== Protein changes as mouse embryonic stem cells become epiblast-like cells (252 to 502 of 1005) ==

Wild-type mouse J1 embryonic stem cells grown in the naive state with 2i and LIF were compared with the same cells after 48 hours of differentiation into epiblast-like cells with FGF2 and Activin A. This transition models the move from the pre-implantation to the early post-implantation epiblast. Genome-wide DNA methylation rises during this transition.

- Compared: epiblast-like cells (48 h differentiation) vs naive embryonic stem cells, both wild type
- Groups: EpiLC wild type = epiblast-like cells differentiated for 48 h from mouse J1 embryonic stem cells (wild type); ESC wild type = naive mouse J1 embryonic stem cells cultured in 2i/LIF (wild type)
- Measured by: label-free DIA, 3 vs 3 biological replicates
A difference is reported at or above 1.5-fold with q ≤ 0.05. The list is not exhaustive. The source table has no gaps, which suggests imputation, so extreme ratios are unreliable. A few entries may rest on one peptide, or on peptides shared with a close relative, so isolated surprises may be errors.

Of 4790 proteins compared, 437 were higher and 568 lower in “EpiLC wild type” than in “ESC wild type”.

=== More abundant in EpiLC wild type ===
- Kif1a, Kinesin-like protein KIF1A [P33173] | 2.4×
- Anxa3, Annexin A3 [O35639] | 2.4×
- Rxrb, Retinoic acid receptor RXR-beta [P28704] | 2.4×
- Ajuba, LIM domain-containing protein ajuba [Q91XC0] | 2.4×
- Ssbp3, Single-stranded DNA-binding protein 3 [Q9D032] | 2.3×
- Ldb1, LIM domain-binding protein 1 [P70662] | 2.3×
- Qser1, Glutamine and serine-rich protein 1 [A0A338P6K9] | 2.3×
- Vcl, Vinculin [Q64727] | 2.3×
- Arrb2, Beta-arrestin-2 [Q91YI4] | 2.2×
- F11r, Junctional adhesion molecule A [O88792] | 2.2×
- Sec24b, SEC24 homolog B, COPII coat complex component [Q80ZX0] | 2.2×
- Naf1, H/ACA ribonucleoprotein complex non-core subunit NAF1 [Q3UMQ8] | 2.2×
- Slfn9, Schlafen family member 9 [B1ARD6] | 2.2×
- Dpp9, Dipeptidyl peptidase 9 [Q8BVG4] | 2.2×
- Adgrl2, Adhesion G protein-coupled receptor L2 [Q8JZZ7] | 2.2×
- Ibtk, Inhibitor of Bruton tyrosine kinase [Q6ZPR6] | 2.2×
- Atf7ip, Activating transcription factor 7-interacting protein 1 [Q7TT18] | 2.2×
- Dusp12, Dual specificity protein phosphatase 12 [Q9D0T2] | 2.2×
- Msmo1, Methylsterol monooxygenase 1 [Q9CRA4] | 2.2×
- Psmg3, Proteasome assembly chaperone 3 [Q9CZH3] | 2.2×
- Folr1, Folate receptor alpha [P35846] | 2.2×
- Rpl22l1, Ribosomal protein eL22-like 1 [Q9D7S7] | 2.2×
- Fads2, Acyl-CoA 6-desaturase [Q9Z0R9] | 2.2×
- Ckap2, Cytoskeleton-associated protein 2 [Q3V1H1] | 2.2×
- Tcf25, Ribosome quality control complex subunit TCF25 [Q8R3L2] | 2.2×
- Aup1, Lipid droplet-regulating VLDL assembly factor AUP1 [P70295] | 2.2×
- Vamp3, Vesicle-associated membrane protein 3 [P63024] | 2.2×
- Nipal1/Nipa2, Magnesium transporter NIPA3 [Q8BMW7] | 2.2×
- Rlim, E3 ubiquitin-protein ligase RLIM [Q9WTV7] | 2.2×
- Fdps, Farnesyl pyrophosphate synthase [Q920E5] | 2.1×
- Lmf1, Lipase maturation factor 1 [Q3U3R4] | 2.1×
- Hmox1, Heme oxygenase 1 [P14901] | 2.1×
- Sh3bgrl, Adapter Sh3bgrl [Q9JJU8] | 2.1×
- Epha4, Ephrin type-A receptor 4 [Q03137] | 2.1×
- Znf592, Zinc finger protein 592 [Q8BHZ4] | 2.1×
- Ube2c, Ubiquitin-conjugating enzyme E2 C [Q9D1C1] | 2.1×
- Acot1, Acyl-coenzyme A thioesterase 1 [O55137] | 2.1×
- L3mbtl3, Lethal(3)malignant brain tumor-like protein 3 [Q8BLB7] | 2.1×
- Klf16, Krueppel-like factor 16 [P58334] | 2.1×
- Jmjd1c, Probable JmjC domain-containing histone demethylation protein 2C [Q69ZK6] | 2.1×
- Gemin5, Gem-associated protein 5 [Q8BX17] | 2.1×
- Znf593, Zinc finger protein 593 [Q9DB42] | 2.1×
- Cbr3, Carbonyl reductase [NADPH] 3 [Q8K354] | 2.1×
- Aurkb, Aurora kinase B [O70126] | 2.1×
- Ugdh, UDP-glucose 6-dehydrogenase [O70475] | 2.1×
- Nrbf2, Nuclear receptor-binding factor 2 [Q8VCQ3] | 2.1×
- Paip2b/Paip2, Polyadenylate-binding protein-interacting protein 2B [Q91W45] | 2.1×
- Cbs, Cystathionine beta-synthase [Q91WT9] | 2.1×
- H2bc26/H2bu2, Histone H2B type 3-B [Q8CGP0] | 2.1×
- Kpna2, Importin subunit alpha-1 [P52293] | 2.1×
- Map1lc3b, Microtubule-associated protein 1 light chain 3 beta [Q9CQV6] | 2.1×
- Jmjd6, Bifunctional arginine demethylase and lysyl-hydroxylase JMJD6 [Q9ERI5] | 2.1×
- Hells, Lymphocyte-specific helicase [Q60848] | 2.1×
- Ahdc1, Transcription factor Gibbin [Q6PAL7] | 2×
- Snupn, Snurportin-1 [Q80W37] | 2×
- Dusp9, Dual specificity protein phosphatase [Q7TNL7] | 2×
- Ttc33, Tetratricopeptide repeat protein 33 [Q9D6K7] | 2×
- Sqle, Squalene monooxygenase [P52019] | 2×
- Vps41, Vacuolar protein sorting-associated protein 41 homolog [Q5KU39] | 2×
- Ubr7, Putative E3 ubiquitin-protein ligase UBR7 [Q8BU04] | 2×
- Arfgap2, ADP-ribosylation factor GTPase-activating protein 2 [Q99K28] | 2×
- Hgh1, Protein HGH1 homolog [Q8C3I8] | 2×
- Plk1, Serine/threonine-protein kinase PLK1 [Q07832] | 2×
- Pramel30, PRAME like 30 [L7MU96] | 2×
- Cap1, Adenylyl cyclase-associated protein 1 [P40124] | 2×
- Cdca8, Borealin [Q8BHX3] | 2×
- G6pdx, Glucose-6-phosphate 1-dehydrogenase X [Q00612] | 2×
- Birc5, Baculoviral IAP repeat-containing protein 5 [O70201] | 2×
- Hspa1b/Hspa1a, Heat shock 70 kDa protein 1B [P17879] | 2×
- Prph, Peripherin [P15331] | 2×
- Zmynd8, Zinc finger, MYND-type containing 8 [A2A483] | 2×
- Ppp6r3, Serine/threonine-protein phosphatase 6 regulatory subunit 3 [Q922D4] | 2×
- Thap11, THAP domain-containing protein 11 [Q9JJD0] | 2×
- Nav2, Neuron navigator 2 [V9GXT3] | 2×
- Aacs, Acetoacetyl-CoA synthetase [Q9D2R0] | 2×
- Inppl1, Phosphatidylinositol 3,4,5-trisphosphate 5-phosphatase 2 [Q6P549] | 2×
- Dcun1d5, DCN1-like protein 5 [Q9CXV9] | 2×
- Yju2, Splicing factor YJU2 [Q9D6J3] | 2×
- Gab1, GRB2-associated-binding protein 1 [Q9QYY0] | 1.9×
- Tmem165, Putative divalent cation/proton antiporter TMEM165 [P52875] | 1.9×
- Cnbp, CCHC-type zinc finger nucleic acid binding protein [A0A0N4SVS6] | 1.9×
- Tex9, Testis-expressed protein 9 [Q9D845] | 1.9×
- Rere, Arginine-glutamic acid dipeptide repeats protein [Q80TZ9] | 1.9×
- Rbpms2, RNA-binding protein with multiple splicing 2 [Q8VC52] | 1.9×
- Kif11, Kinesin-like protein KIF11 [Q6P9P6] | 1.9×
- Mplkip, M-phase-specific PLK1-interacting protein [Q9D011] | 1.9×
- Fam3c, Protein FAM3C [Q91VU0] | 1.9×
- Usp22, Ubiquitin carboxyl-terminal hydrolase 22 [Q5DU02] | 1.9×
- Pls1, Plastin-1 [Q3V0K9] | 1.9×
- Qprt, Nicotinate-nucleotide pyrophosphorylase [carboxylating] [Q91X91] | 1.9×
- Sfr1, Swi5-dependent recombination DNA repair protein 1 homolog [Q8BP27] | 1.9×
- Cdca2, Cell division cycle-associated protein 2 [Q14B71] | 1.9×
- Vps33a, Vacuolar protein sorting-associated protein 33A [Q9D2N9] | 1.9×
- Tcf7l1, Transcription factor 7-like 1 [Q9Z1J1] | 1.9×
- Txnrd1, Thioredoxin reductase 1, cytoplasmic [Q9JMH6] | 1.9×
- Dpysl5, Dihydropyrimidinase-related protein 5 [Q9EQF6] | 1.9×
- Aff1, AF4/FMR2 family, member 1 [A3KMF4] | 1.9×
- Chpf, Chondroitin sulfate synthase 2 [Q6IQX7] | 1.9×
- Marcks, Myristoylated alanine-rich C-kinase substrate [P26645] | 1.9×
- Gga1, ADP-ribosylation factor-binding protein GGA1 [Q8R0H9] | 1.9×
- Pir, Pirin [Q9D711] | 1.9×
- Pacs1, Phosphofurin acidic cluster sorting protein 1 [Q8K212] | 1.9×
- Hnrnph3, Heterogeneous nuclear ribonucleoprotein H3 [D3YWT1] | 1.9×
- D8Ertd738e, Leydig cell tumor 10 kDa protein homolog [Q8R1F0] | 1.9×
- Dctpp1, dCTP pyrophosphatase 1 [Q9QY93] | 1.9×
- Ctps1, CTP synthase 1 [P70698] | 1.9×
- Ttc4, Tetratricopeptide repeat protein 4 [Q8R3H9] | 1.9×
- Slc38a2, Sodium-coupled neutral amino acid symporter 2 [Q8CFE6] | 1.8×
- Rpl37, Large ribosomal subunit protein eL37 [Q9D823] | 1.8×
- Dusp3, Dual specificity protein phosphatase 3 [Q9D7X3] | 1.8×
- Rangrf, Ran guanine nucleotide release factor [Q9JIB0] | 1.8×
- Dab2ip, Disabled homolog 2-interacting protein [Q3UHC7] | 1.8×
- Fhl3, Four and a half LIM domains protein 3 [Q9R059] | 1.8×
- Srpk1, SRSF protein kinase 1 [O70551] | 1.8×
- Cdca5, Sororin [Q9CPY3] | 1.8×
- Rwdd1, RWD domain-containing protein 1 [Q9CQK7] | 1.8×
- Sra1, Steroid receptor RNA activator 1 [Q80VJ2] | 1.8×
- E2f4, Transcription factor E2F4 [Q8R0K9] | 1.8×
- Kif23, Kinesin-like protein KIF23 [E9Q5G3] | 1.8×
- Zfp532, Zinc finger protein 532 [S4R2I9] | 1.8×
- Myh10, Myosin-10 [Q61879] | 1.8×
- Acadl, Long-chain specific acyl-CoA dehydrogenase, mitochondrial [P51174] | 1.8×
- Dynll2, Dynein light chain 2, cytoplasmic [Q9D0M5] | 1.8×
- Rad50, DNA repair protein RAD50 [P70388] | 1.8×
- Racgap1, Rac GTPase-activating protein 1 [Q9WVM1] | 1.8×
- Ecpas, Proteasome adapter and scaffold protein ECM29 [Q6PDI5] | 1.8×

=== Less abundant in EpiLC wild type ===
- Cltb, Clathrin light chain B [Q6IRU5] | 3.1×
- Alg13, UDP-N-acetylglucosamine transferase subunit ALG13 [Q9D8C3] | 3.1×
- Lima1, LIM domain and actin-binding protein 1 [Q9ERG0] | 3.1×
- Clybl, Citramalyl-CoA lyase, mitochondrial [Q8R4N0] | 3.1×
- Tatdn3, Putative deoxyribonuclease TATDN3 [Q3U1C6] | 3.1×
- Ddah2, Putative hydrolase DDAH2 [Q99LD8] | 3.1×
- Zranb3, DNA annealing helicase and endonuclease ZRANB3 [Q6NZP1] | 3.1×
- Capn1, Calpain-1 catalytic subunit [O35350] | 3.1×
- Eci2, Enoyl-CoA delta isomerase 2 [Q9WUR2] | 3×
- Gna13, Guanine nucleotide-binding protein subunit alpha-13 [P27601] | 3×
- Igf2bp2, Insulin-like growth factor 2 mRNA-binding protein 2 [Q5SF07] | 3×
- Chmp4c, Charged multivesicular body protein 4c [Q9D7F7] | 3×
- Gm17067, Predicted gene 17067 [E9Q6S4] | 3×
- Ctsb, Cathepsin B [P10605] | 3×
- Gfm2, Ribosome-releasing factor 2, mitochondrial [Q8R2Q4] | 3×
- Stk38, Serine/threonine-protein kinase 38 [Q91VJ4] | 3×
- Mtm1, Myotubularin [Q9Z2C5] | 3×
- Spp1, Osteopontin [P10923] | 2.9×
- Rigi, Antiviral innate immune response receptor RIG-I [Q6Q899] | 2.9×
- Ehhadh, Peroxisomal bifunctional enzyme [Q9DBM2] | 2.9×
- Slain2, SLAIN motif-containing protein 2 [Q8CI08] | 2.9×
- Ldhb, L-lactate dehydrogenase B chain [P16125] | 2.9×
- Pakap, PALM2-AKAP2 fusion protein [O54931] | 2.9×
- Sec24a, Protein transport protein Sec24A [Q3U2P1] | 2.9×
- Tbc1d13, TBC1 domain family member 13 [Q8R3D1] | 2.9×
- Ass1, Argininosuccinate synthase [P16460] | 2.9×
- Hsd17b14, L-fucose dehydrogenase [E9Q3D4] | 2.9×
- Cpped1, Serine/threonine-protein phosphatase CPPED1 [Q8BFS6] | 2.9×
- Gpa33, Cell surface A33 antigen [Q9JKA5] | 2.9×
- Dennd2b, DENN domain-containing protein 2B [Q924W7] | 2.9×
- U2surp, U2 snRNP-associated SURP motif-containing protein [Q6NV83] | 2.8×
- Epb41l1, Band 4.1-like protein 1 [Q9Z2H5] | 2.8×
- Ulk1, Serine/threonine-protein kinase ULK1 [O70405] | 2.8×
- Dock1, Dedicator of cytokinesis protein 1 [Q8BUR4] | 2.8×
- Nipsnap2, Protein NipSnap homolog 2 [O55126] | 2.8×
- Npc2, NPC intracellular cholesterol transporter 2 [Q9Z0J0] | 2.8×
- Parvb, Beta-parvin [Q9ES46] | 2.8×
- Mpdu1, Mannose-P-dolichol utilization defect 1 protein [Q9R0Q9] | 2.8×
- Lrch1, Leucine-rich repeat and calponin homology domain-containing protein 1 [P62046] | 2.8×
- Stx5, Syntaxin-5 [Q8K1E0] | 2.8×
- Gss, Glutathione synthetase [P51855] | 2.8×
- Aldh6a1, Methylmalonate-semialdehyde/malonate-semialdehyde dehydrogenase [acylating], mitochondrial [Q9EQ20] | 2.8×
- Zfp57, Zinc finger protein 57 [Q8C6P8] | 2.7×
- Sox2, SRY (sex determining region Y)-box 2 [Q60I23] | 2.7×
- Slc7a1, High affinity cationic amino acid transporter 1 [Q09143] | 2.7×
- Lmna, Prelamin-A/C [P48678] | 2.7×
- Vat1, Synaptic vesicle membrane protein VAT-1 homolog [Q62465] | 2.7×
- Stat3, Signal transducer and activator of transcription 3 [P42227] | 2.7×
- Agk, Acylglycerol kinase, mitochondrial [Q9ESW4] | 2.7×
- Etfdh, Electron transfer flavoprotein-ubiquinone oxidoreductase, mitochondrial [Q921G7] | 2.7×
- Gale, UDP-glucose 4-epimerase [Q8R059] | 2.7×
- Tfeb, Transcription factor EB [Q9R210] | 2.7×
- Ftl1, Ferritin light chain 1 [P29391] | 2.7×
- Aspm, Abnormal spindle-like microcephaly-associated protein homolog [Q8CJ27] | 2.7×
- Atg13, Autophagy-related protein 13 [Q91YI1] | 2.7×
- Zmym1, Zinc finger, MYM domain containing 1 [A2A7T8] | 2.7×
- Znf710, Zinc finger protein 710 [Q3U288] | 2.6×
- Pnkd, Paroxysmal nonkinesiogenic dyskinesia [A0A0R4J1J1] | 2.6×
- Tmem256, Transmembrane protein 256 [Q5F285] | 2.6×
- Atp6ap2, Renin receptor [Q9CYN9] | 2.6×
- Amt, Aminomethyltransferase, mitochondrial [Q8CFA2] | 2.6×
- Eps8l2, Epidermal growth factor receptor kinase substrate 8-like protein 2 [Q99K30] | 2.6×
- Oas1a, 2'-5'-oligoadenylate synthase 1A [P11928] | 2.6×
- Macroh2a2, Core histone macro-H2A.2 [Q8CCK0] | 2.6×
- Phf11, PHD finger protein 11 [A6H5X4] | 2.6×
- Nptn, Neuroplastin [P97300] | 2.6×
- Sacm1l, Phosphatidylinositol-3-phosphatase SAC1 [Q9EP69] | 2.6×
- Iars1, Isoleucine--tRNA ligase, cytoplasmic [Q8BU30] | 2.6×
- Acads, Short-chain specific acyl-CoA dehydrogenase, mitochondrial [Q07417] | 2.6×
- Anxa5, Annexin A5 [P48036] | 2.6×
- Mcee, Methylmalonyl-CoA epimerase, mitochondrial [Q9D1I5] | 2.6×
- Septin1, Septin-1 [P42209] | 2.6×
- Nanog, Homeobox protein NANOG [Q80Z64] | 2.5×
- Myo18a, Unconventional myosin-XVIIIa [Q9JMH9] | 2.5×
- Fblim1, Filamin-binding LIM protein 1 [Q71FD7] | 2.5×
- Sod2, Superoxide dismutase [Mn], mitochondrial [P09671] | 2.5×
- P4ha1, Prolyl 4-hydroxylase subunit alpha-1 [Q60715] | 2.5×
- Llgl2, LLGL scribble cell polarity complex component 2 [Q3TJ91] | 2.5×
- Mical1, [F-actin]-monooxygenase MICAL1 [Q8VDP3] | 2.5×
- Erlin2, Erlin-2 [Q8BFZ9] | 2.5×
- Cog5, Conserved oligomeric Golgi complex subunit 5 [Q8C0L8] | 2.5×
- Hic2, Hypermethylated in cancer 2 protein [Q9JLZ6] | 2.5×
- Lrpap1, Alpha-2-macroglobulin receptor-associated protein [P55302] | 2.4×
- Cmas, N-acylneuraminate cytidylyltransferase [Q99KK2] | 2.4×
- Ndufb7, NADH dehydrogenase [ubiquinone] 1 beta subcomplex subunit 7 [Q9CR61] | 2.4×
- Adprh, ADP-ribosylhydrolase ARH1 [P54923] | 2.4×
- Ctsa, Lysosomal protective protein [P16675] | 2.4×
- Fah, Fumarylacetoacetase [P35505] | 2.4×
- Stmn2, Stathmin-2 [P55821] | 2.4×
- Snx15, Sorting nexin-15 [Q91WE1] | 2.4×
- Arl6ip5, PRA1 family protein 3 [Q8R5J9] | 2.4×
- Hexa, Beta-hexosaminidase subunit alpha [P29416] | 2.4×
- Map2k6, Dual specificity mitogen-activated protein kinase kinase 6 [P70236] | 2.4×
- Atp6ap1, V-type proton ATPase subunit S1 [Q9R1Q9] | 2.4×
- Nipsnap3b, Protein NipSnap homolog 3B [Q9CQE1] | 2.4×
- Q922M7, Ashwin | 2.4×
- Mpc2, Mitochondrial pyruvate carrier 2 [Q9D023] | 2.4×
- Bpnt2, Golgi-resident adenosine 3',5'-bisphosphate 3'-phosphatase [Q80V26] | 2.4×
- Acaa2, 3-ketoacyl-CoA thiolase, mitochondrial [Q8BWT1] | 2.4×
- Dcun1d3, DCN1-like protein 3 [Q8K0V2] | 2.4×
- Anxa6, Annexin [F8WIT2] | 2.4×
- Npl, N-acetylneuraminate lyase [Q9DCJ9] | 2.3×
- Acadm, Medium-chain specific acyl-CoA dehydrogenase, mitochondrial [P45952] | 2.3×
- Cdkal1, Threonylcarbamoyladenosine tRNA methylthiotransferase [Q91WE6] | 2.3×
- Cfap36, Cilia- and flagella-associated protein 36 [Q8C6E0] | 2.3×
- Ccdc61, Centrosomal protein CCDC61 [Q3UJV1] | 2.3×
- Aldoc, Fructose-bisphosphate aldolase C [P05063] | 2.3×
- Cept1, Choline/ethanolaminephosphotransferase 1 [Q8BGS7] | 2.3×
- Tubb2b, Tubulin beta-2B chain [Q9CWF2] | 2.3×
- Src, Proto-oncogene tyrosine-protein kinase Src [P05480] | 2.3×
- Pkn1, Serine/threonine-protein kinase N1 [P70268] | 2.3×
- Itgav, Integrin alpha-V [P43406] | 2.3×
- Etfb, Electron transfer flavoprotein subunit beta [Q9DCW4] | 2.3×
- Pgpep1, Pyroglutamyl-peptidase 1 [Q9ESW8] | 2.3×
- Nucks1, Nuclear ubiquitous casein and cyclin-dependent kinase substrate 1 [Q80XU3] | 2.3×
- Ralb, Ras-related protein Ral-B [Q9JIW9] | 2.3×
- Snx18, Sorting nexin [Q8C788] | 2.3×
- Pgm2, Phosphopentomutase [Q7TSV4] | 2.3×
- Gpalpp1, GPALPP motifs-containing protein 1 [Q69ZC8] | 2.3×
- Gpatch1, G patch domain-containing protein 1 [Q9DBM1] | 2.3×
- Apoe, Apolipoprotein E [P08226] | 2.2×
- Itga5, Integrin alpha-5 [P11688] | 2.2×
- Qki, KH domain-containing RNA-binding protein QKI [Q9QYS9] | 2.2×
- Psap, Prosaposin [E9PZ00] | 2.2×
- Helb, DNA helicase B [Q6NVF4] | 2.2×